## Lipids detected in negative ion mode in hepatic portal vein serum of chow-fed cynomolgus macaques

The hepatic portal vein carries blood from the intestine, spleen and pancreas to the liver, so it is enriched in absorbed nutrients and gut-derived metabolites. Portal blood was taken at necropsy from fasted, healthy male cynomolgus macaques about 18 years old on standard chow. Serum lipids were measured by targeted LC-MS/MS in negative ion mode.

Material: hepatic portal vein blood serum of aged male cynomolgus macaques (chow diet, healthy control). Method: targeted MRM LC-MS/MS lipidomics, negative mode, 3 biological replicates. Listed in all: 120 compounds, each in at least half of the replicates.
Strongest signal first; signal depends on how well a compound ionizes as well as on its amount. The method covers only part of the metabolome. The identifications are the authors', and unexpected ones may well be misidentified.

| Rank | Molecule |
| --- | --- |
| 1 | LPC 16:0/0:0 |
| 2 | LPC 18:0/0:0 |
| 3 | PE 16:0_18:2 |
| 4 | FA 18:0 |
| 5 | PS 18:2_18:2 |
| 6 | PC 18:0/18:1 |
| 7 | FA 20:4 |
| 8 | FA 13:0 |
| 9 | PE 16:0_18:1 |
| 10 | PI 18:2_18:0 |
| 11 | PC 16:0/20:3 |
| 12 | FA 16:0 |
| 13 | FA 14:0 |
| 14 | PS 16:0_20:4 |
| 15 | PE 22:6/16:0 |
| 16 | PE 20:4_18:0 |
| 17 | LPE 0:0/18:1 |
| 18 | FA 8:0 |
| 19 | LPC 20:3 |
| 20 | FA 18:2 |
| 21 | PI 18:0_20:4 |
| 22 | FA 18:1 |
| 23 | LPC 20:4 |
| 24 | PE 22:6/18:0 |
| 25 | FA 17:0 |
| 26 | PG 18:1/16:1 |
| 27 | FA 15:0 |
| 28 | PE 16:0/20:3 |
| 29 | PC 16:0/18:3 |
| 30 | PE 18:1/20:4 |
| 31 | PG 18:2_16:0 |
| 32 | FA 16:1 |
| 33 | PE 18:2/18:2 |
| 34 | PS 22:6_16:0 |
| 35 | PS 18:0_18:2 |
| 36 | PS 18:1_20:4 |
| 37 | 15-OxoETE |
| 38 | PS 20:4_18:2 |
| 39 | PGE3 |
| 40 | FA 4:0 |
| 41 | LPI 14:1 |
| 42 | PC 18:0/20:2 |
| 43 | FA 20:5 |
| 44 | PC 16:0/20:2 |
| 45 | PS 18:0_20:4 |
| 46 | PC 16:0/14:0 |
| 47 | PI 18:0_20:3 |
| 48 | PE 16:1/16:0 |
| 49 | PC 16:1_18:1 |
| 50 | PE 18:0/18:3 |
| 51 | PS 18:2_20:0 |
| 52 | PG 18:2_18:0 |
| 53 | TXB2 |
| 54 | PS 18:0_18:1 |
| 55 | PG 16:0_18:1 |
| 56 | 12-HETE |
| 57 | PI 16:0_16:0 |
| 58 | PC 18:0/18:3 |
| 59 | PC 20:5_18:0 |
| 60 | LPE 18:3 |
| 61 | PC 20:3_18:1 |
| 62 | PC 18:2/20:2 |
| 63 | FA 18:3 |
| 64 | PC 16:1_18:0 |
| 65 | PE 16:0/20:5 |
| 66 | FA 20:2 |
| 67 | PI 16:0_20:4 |
| 68 | FA 24:4 |
| 69 | PS 20:4_20:0 |
| 70 | FA 24:6 |
| 71 | FA 17:1 |
| 72 | PC 18:0/14:1 |
| 73 | PE 16:1_18:2 |
| 74 | PC 20:1_18:2 |
| 75 | TXB3 |
| 76 | 12,13-EpOME |
| 77 | PC 14:0/18:1 |
| 78 | PE 16:0_18:0 |
| 79 | PE 18:0/20:5 |
| 80 | PI 16:0_20:2 |
| 81 | PC 18:2/20:3 |
| 82 | FA 16:2 |
| 83 | PE 18:1/16:1 |
| 84 | PGE2 |
| 85 | PE 18:3_18:1 |
| 86 | PE 20:2_16:0 |
| 87 | 9,10-DiHOME |
| 88 | PA 18:1_20:0 |
| 89 | PE 16:0/22:4 |
| 90 | FA 20:1 |
| 91 | PE 18:2/20:4 |
| 92 | PS 18:1_22:6 |
| 93 | PG 18:0_18:1 |
| 94 | FA 20:3 |
| 95 | 9,10-EpOME |
| 96 | FA 22:4 |
| 97 | FA 22:5 |
| 98 | PS 18:0_20:3 |
| 99 | PI 16:0_22:6 |
| 100 | PS 12:0_20:3 |
| 101 | PC 18:1/20:5 |
| 102 | PE 20:5_18:1 |
| 103 | 11,12-EET |
| 104 | PG 16:0_20:2 |
| 105 | PC 20:4_16:1 |
| 106 | 11-HETE |
| 107 | LPE 20:2 |
| 108 | LPE 0:0/20:1 |
| 109 | LPA 16:0 |
| 110 | LPE 14:0 |
| 111 | PC 18:2/20:5 |
| 112 | PE 14:0/18:1 |
| 113 | LXB4 |
| 114 | PI 18:1_20:4 |
| 115 | PE 20:1_16:0 |
| 116 | PE 18:2/18:3 |
| 117 | PE 20:2/20:4 |
| 118 | PI 16:0_22:4 |
| 119 | FA 22:6 |
| 120 | PE 22:0/18:1 |

The ranking closely resembles peripheral serum, led by LPC 16:0 and LPC 18:0 together with PE 16:0_18:2 and lauric acid (FA 12:0). Eicosanoids in serum can partly arise from platelets during clotting.